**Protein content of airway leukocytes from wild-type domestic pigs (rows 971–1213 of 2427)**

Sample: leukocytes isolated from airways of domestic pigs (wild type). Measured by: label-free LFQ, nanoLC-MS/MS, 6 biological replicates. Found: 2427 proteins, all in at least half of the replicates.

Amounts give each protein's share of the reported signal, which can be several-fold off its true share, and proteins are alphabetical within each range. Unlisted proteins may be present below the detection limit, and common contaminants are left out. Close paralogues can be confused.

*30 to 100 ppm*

| Gene | Protein name |
| --- | --- |
| ABCA9 | ATP-binding cassette sub-family A member 9 isoform X1 |
| ACOT9 | acyl-coenzyme A thioesterase 9, mitochondrial isoform X3 |
| ACP1 | Low molecular weight phosphotyrosine protein phosphatase |
| ACSL1 | long-chain-fatty-acid--CoA ligase 1 isoform X1 |
| ACSS2 | acetyl-coenzyme A synthetase, cytoplasmic |
| ACTL6A | actin-like protein 6A isoform X1 |
| AGFG1 | arf-GAP domain and FG repeat-containing protein 1 isoform X12 |
| AHNAK2 | protein AHNAK2 |
| AK3 | GTP:AMP phosphotransferase AK3, mitochondrial isoform X1 |
| ALDH16A1 | aldehyde dehydrogenase family 16 member A1 isoform X10 |
| ALDH18A1 | delta-1-pyrroline-5-carboxylate synthase isoform X2 |
| ALDH1A1 | retinal dehydrogenase 1 |
| APBB1IP | amyloid beta A4 precursor protein-binding family B member 1-interacting protein |
| APEX1 | DNA-(apurinic or apyrimidinic site) endonuclease |
| ARHGAP4 | rho GTPase-activating protein 4 |
| ARHGEF1 | rho guanine nucleotide exchange factor 1 isoform X12 |
| ARRB2 | beta-arrestin-2 isoform X3 |
| ATG3 | ubiquitin-like-conjugating enzyme ATG3 |
| ATP5F1D | ATP synthase subunit delta, mitochondrial |
| ATP6V1E1 | V-type proton ATPase subunit E 1 |
| C1QBP | complement component 1 Q subcomponent-binding protein, mitochondrial |
| CAD | CAD protein |
| CAMK2D | Calcium/calmodulin-dependent protein kinase type II subunit delta |
| CARHSP1 | calcium-regulated heat-stable protein 1 |
| CCAR1 | cell division cycle and apoptosis regulator protein 1 isoform X4 |
| CD81 | CD81 antigen |
| CDV3 | protein CDV3 homolog |
| CHCHD2 | coiled-coil-helix-coiled-coil-helix domain-containing protein 2 |
| CHMP4B | charged multivesicular body protein 4b |
| CIRBP | cold-inducible RNA-binding protein isoform X2 |
| CMPK1 | UMP-CMP kinase |
| COPS2 | COP9 signalosome complex subunit 2 |
| COPS6 | COP9 signalosome complex subunit 6 |
| CPNE1 | copine-1 |
| CREG1 | protein CREG1 isoform X3 |
| CRYL1 | Lambda-crystallin homolog |
| CSNK2A1 | casein kinase II subunit alpha |
| CST3 | cystatin-C precursor |
| CSTF2 | cleavage stimulation factor subunit 2 isoform X1 |
| CTNND1 | catenin delta-1 isoform X1 |
| CYC1 | cytochrome c1, heme protein, mitochondrial |
| CYCS | Cytochrome c |
| CYFIP1 | cytoplasmic FMR1-interacting protein 1 |
| DAB2 | disabled homolog 2 isoform X2 |
| DAZAP1 | DAZ-associated protein 1 isoform X2 |
| DDX21 | nucleolar RNA helicase 2 |
| DES | Desmin |
| DHFR | dihydrofolate reductase isoform X1 |
| DHRS4 | Dehydrogenase/reductase SDR family member 4 |
| DIS3L2 | DIS3-like exonuclease 2 isoform X2 |
| DNAJA1 | dnaJ homolog subfamily A member 1 isoform X1 |
| DPP3 | dipeptidyl peptidase 3 isoform X3 |
| DYNLRB1 | dynein light chain roadblock-type 1 |
| EIF3J | eukaryotic translation initiation factor 3 subunit J |
| EIF3K | eukaryotic translation initiation factor 3 subunit K isoform X2 |
| EIF4E | eukaryotic translation initiation factor 4E isoform X2 |
| ELMO1 | engulfment and cell motility protein 1 isoform X1 |
| ERO1A | ERO1-like protein alpha |
| ETF1 | eukaryotic peptide chain release factor subunit 1 isoform X1 |
| FARSB | phenylalanine--tRNA ligase beta subunit isoform X1 |
| FAU | Ubiquitin-like protein FUBI |
| FEN1 | flap endonuclease 1 |
| GCA | grancalcin isoform X2 |
| GFPT1 | glutamine--fructose-6-phosphate aminotransferase [isomerizing] 1 isoform X1 |
| GMPPB | mannose-1-phosphate guanyltransferase beta |
| GMPR2 | GMP reductase 2 isoform X1 |
| GMPS | GMP synthase [glutamine-hydrolyzing] isoform X3 |
| GORASP2 | Golgi reassembly-stacking protein 2 |
| GPD1L | glycerol-3-phosphate dehydrogenase 1-like protein |
| GPD2 | glycerol-3-phosphate dehydrogenase, mitochondrial isoform X3 |
| GTF2I | general transcription factor II-I isoform X6 |
| GYS1 | glycogen [starch] synthase, muscle |
| HDGFL3 | hepatoma-derived growth factor-related protein 3 isoform X1 |
| HIBADH | 3-hydroxyisobutyrate dehydrogenase, mitochondrial |
| HIP1 | huntingtin-interacting protein 1 |
| HMGA1 | high mobility group protein HMG-I/HMG-Y isoform X1 |
| HNRNPH2 | heterogeneous nuclear ribonucleoprotein H2 |
| IARS1 | isoleucine--tRNA ligase, cytoplasmic isoform X1 |
| IGF2BP2 | insulin-like growth factor 2 mRNA-binding protein 2 isoform X1 |
| IKBIP | inhibitor of nuclear factor kappa-B kinase-interacting protein isoform X1 |
| IMPA1 | Inositol monophosphatase 1 |
| ITGA5 | integrin alpha-5 |
| JPT2 | jupiter microtubule associated homolog 2 |
| KANK2 | KN motif and ankyrin repeat domain-containing protein 2 isoform X2 |
| KPNA4 | importin subunit alpha-3 isoform X1 |
| LAMP1 | lysosome-associated membrane glycoprotein 1 precursor |
| LAMTOR1 | ragulator complex protein LAMTOR1 |
| LARS1 | leucine--tRNA ligase, cytoplasmic |
| LIMS1 | LIM and senescent cell antigen-like-containing domain protein 1 isoform X8 |
| LMAN1 | protein ERGIC-53 |
| LMAN2 | vesicular integral-membrane protein VIP36 isoform X1 |
| LOC100154047 | cathepsin G |
| LOC100154081 | protein NipSnap homolog 3A |
| LOC100512977 | KDEL motif-containing protein 2 isoform X9 |
| LOC100522678 | cytochrome b-c1 complex subunit Rieske, mitochondrial |
| LOC100738684 | malignant T-cell-amplified sequence 1 |
| LOC110255221 | antibacterial peptide PMAP-37 |
| LOC396866 | Cystatin-A1 |
| LSM2 | U6 snRNA-associated Sm-like protein LSm2 |
| LSM3 | U6 snRNA-associated Sm-like protein LSm3 isoform X1 |
| LSM6 | U6 snRNA-associated Sm-like protein LSm6 isoform X2 |
| LSM8 | LSM8 homolog, U6 small nuclear RNA associated |
| LYPLA1 | acyl-protein thioesterase 1 |
| LYVE1 | lymphatic vessel endothelial hyaluronic acid receptor 1 isoform X2 |
| MACROH2A2 | core histone macro-H2A.2 |
| MAP1B | microtubule-associated protein 1B isoform X1 |
| MAP2K2 | dual specificity mitogen-activated protein kinase kinase 2 |
| MAPK3 | mitogen-activated protein kinase 3 |
| MARS1 | methionine--tRNA ligase, cytoplasmic isoform X2 |
| MAT2B | methionine adenosyltransferase 2 subunit beta |
| MCM5 | DNA replication licensing factor MCM5 |
| MCM6 | DNA replication licensing factor MCM6 |
| MECR | enoyl-[acyl-carrier-protein] reductase, mitochondrial isoform X1 |
| METAP2 | methionine aminopeptidase 2 isoform X2 |
| MSRA | mitochondrial peptide methionine sulfoxide reductase isoform X8 |
| MT-CO2 | Cytochrome c oxidase subunit 2 |
| MTDH | protein LYRIC isoform X2 |
| MYADM | myeloid-associated differentiation marker |
| NAGA | alpha-N-acetylgalactosaminidase precursor |
| NANS | sialic acid synthase |
| NAPRT | nicotinate phosphoribosyltransferase isoform X1 |
| NARS1 | asparagine--tRNA ligase, cytoplasmic isoform X2 |
| NCF1 | neutrophil cytosol factor 1 |
| NDUFA4 | cytochrome c oxidase subunit NDUFA4 |
| NDUFV1 | NADH dehydrogenase [ubiquinone] flavoprotein 1, mitochondrial |
| NEDD8 |  |
| NEXN | nexilin isoform X5 |
| NFIX | nuclear factor 1 X-type isoform X7 |
| NIBAN2 | niban-like protein 1 isoform X1 |
| NIT2 | omega-amidase NIT2 |
| NOP56 | nucleolar protein 56 |
| NQO2 | ribosyldihydronicotinamide dehydrogenase [quinone] isoform X1 |
| NSF | vesicle-fusing ATPase |
| OAT | ornithine aminotransferase, mitochondrial |
| OLA1 | obg-like ATPase 1 |
| OLR1 | Oxidized low-density lipoprotein receptor 1 |
| P4HA2 | prolyl 4-hydroxylase subunit alpha-2 isoform X2 |
| PAFAH1B2 | platelet-activating factor acetylhydrolase IB subunit beta |
| PAFAH1B3 | platelet-activating factor acetylhydrolase IB subunit gamma isoform X1 |
| PALM2AKAP2 | PALM2-AKAP2 protein isoform 1 (PALM2-AKAP2) |
| PAPSS1 | bifunctional 3-phosphoadenosine 5-phosphosulfate synthase 1 isoform X1 |
| PARP1 | poly |
| PARVA | alpha-parvin |
| PDCD4 | programmed cell death protein 4 |
| PDCD5 | programmed cell death protein 5 |
| PDCD6 | programmed cell death protein 6 isoform X1 |
| PDS5B | sister chromatid cohesion protein PDS5 homolog B isoform X7 |
| PDXK | Pyridoxal kinase |
| PEA15 | astrocytic phosphoprotein PEA-15 |
| PECAM1 | Platelet endothelial cell adhesion molecule |
| PFDN2 | prefoldin subunit 2 |
| PFKP | ATP-dependent 6-phosphofructokinase, platelet type |
| PITPNA | phosphatidylinositol transfer protein alpha isoform isoform X1 |
| PNN | pinin |
| PNP | purine nucleoside phosphorylase isoform X3 |
| PPP1R12A | protein phosphatase 1 regulatory subunit 12A |
| PPP1R7 | protein phosphatase 1 regulatory subunit 7 isoform X2 |
| PPP3CA | serine/threonine-protein phosphatase 2B catalytic subunit alpha isoform |
| PPT1 | palmitoyl-protein thioesterase 1 |
| PREP | Prolyl endopeptidase |
| PRKACA | cAMP-dependent protein kinase catalytic subunit alpha isoform X2 |
| PRKCD | protein kinase C delta type isoform X2 |
| PSIP1 | PC4 and SFRS1-interacting protein isoform X1 |
| PSMB6 | proteasome subunit beta type-6 |
| PSMB7 | Proteasome subunit beta type-7 |
| PSMD12 | 26S proteasome non-ATPase regulatory subunit 12 |
| PSMD13 | 26S proteasome non-ATPase regulatory subunit 13 |
| PTBP3 | polypyrimidine tract-binding protein 3 isoform X4 |
| PTGIS | prostacyclin synthase isoform X1 |
| PTI | pancreatic trypsin inhibitor precursor |
| PTPA | serine/threonine-protein phosphatase 2A activator isoform X2 |
| PYGB | glycogen phosphorylase, brain form |
| QKI | KH domain-containing RNA-binding protein QKI |
| RAB10 | ras-related protein Rab-10 |
| RALB | ras-related protein Ral-B |
| RBM25 | RNA-binding protein 25 isoform X1 |
| RCN1 | reticulocalbin-1 |
| RIDA | ribonuclease UK114 |
| RNASET2 | ribonuclease T2 |
| RNPS1 | RNA-binding protein with serine-rich domain 1 isoform X2 |
| ROCK2 | Rho-associated protein kinase 2 |
| RPA1 | replication protein A 70 kDa DNA-binding subunit |
| RPIA | Ribose-5-phosphate isomerase |
| RPL13A | 60S ribosomal protein L13a isoform 1 |
| RPL14 | Large ribosomal subunit protein eL14 |
| RPL18 | 60S ribosomal protein L18 |
| RPL24 | 60S ribosomal protein L24 |
| RPL36 | 60S ribosomal protein L36 |
| RPRD1B | regulation of nuclear pre-mRNA domain-containing protein 1B isoform X2 |
| RPS24 | 40S ribosomal protein S24 isoform X5 |
| RPS26 | Small ribosomal subunit protein eS26 |
| RPS29 | Small ribosomal subunit protein uS14 |
| RTN3 | reticulon-3 |
| SCPEP1 | retinoid-inducible serine carboxypeptidase |
| SDCBP | syntenin-1 isoform X4 |
| SEPHS1 | selenide, water dikinase 1 |
| SEPTIN10 | septin-10 isoform X1 |
| SERBP1 | plasminogen activator inhibitor 1 RNA-binding protein isoform X1 |
| SGTA | small glutamine-rich tetratricopeptide repeat-containing protein alpha isoform X1 |
| SH3GLB1 | endophilin-B1 |
| SHMT2 | serine hydroxymethyltransferase, mitochondrial |
| SLC25A24 | calcium-binding mitochondrial carrier protein SCaMC-1 |
| SMARCA5 | SWI/SNF-related matrix-associated actin-dependent regulator of chromatin subfamily A member 5 |
| SNAP23 | synaptosomal-associated protein 23 isoform X2 |
| SNRNP40 | U5 small nuclear ribonucleoprotein 40 kDa protein |
| SNRPA1 | U2 small nuclear ribonucleoprotein A |
| SNRPD1 | small nuclear ribonucleoprotein Sm D1 isoform X2 |
| SNRPE | Small nuclear ribonucleoprotein E |
| SNRPF | small nuclear ribonucleoprotein F |
| SNTB2 | beta-2-syntrophin |
| SNX5 | sorting nexin-5 isoform X1 |
| SPN | leukosialin |
| SRM | spermidine synthase isoform X2 |
| SRSF9 | serine/arginine-rich splicing factor 9 |
| STK4 | serine/threonine-protein kinase 4 isoform X1 |
| STT3A | dolichyl-diphosphooligosaccharide--protein glycosyltransferase subunit STT3A isoform X1 |
| STX7 | syntaxin-7 |
| SUGT1 | protein SGT1 homolog |
| SUPT5H | transcription elongation factor SPT5 |
| SYNE1 | nesprin-1 |
| TBCA | tubulin-specific chaperone A |
| TBL1XR1 | F-box-like/WD repeat-containing protein TBL1XR1 isoform X2 |
| TJP1 | tight junction protein ZO-1 isoform X15 |
| TMED7 | transmembrane emp24 domain-containing protein 7 precursor |
| TMX1 | thioredoxin-related transmembrane protein 1 isoform X1 |
| TNPO1 | transportin-1 isoform X2 |
| TPD52L2 | tumor protein D54 isoform X4 |
| TPM1 | tropomyosin alpha-1 chain isoform X16 |
| TST | thiosulfate sulfurtransferase isoform X2 |
| TUBB2B | tubulin beta-2B chain |
| TUBB6 | tubulin beta-6 chain |
| TXNDC17 | thioredoxin domain-containing protein 17 |
| UBA2 | SUMO-activating enzyme subunit 2 |
| UBAP2L | ubiquitin-associated protein 2-like isoform X30 |
| UBE2K | ubiquitin-conjugating enzyme E2 K |
| UBQLN1 | ubiquilin-1 isoform X1 |
| UBR4 | E3 ubiquitin-protein ligase UBR4 |
| UMPS | uridine 5-monophosphate synthase |
| VAPA | vesicle-associated membrane protein-associated protein A isoform X2 |
| VTA1 | vacuolar protein sorting-associated protein VTA1 homolog isoform X1 |
| WAS | wiskott-Aldrich syndrome protein |
| WDR5 | WD repeat-containing protein 5 |
| WIPF1 | WAS/WASL-interacting protein family member 1 |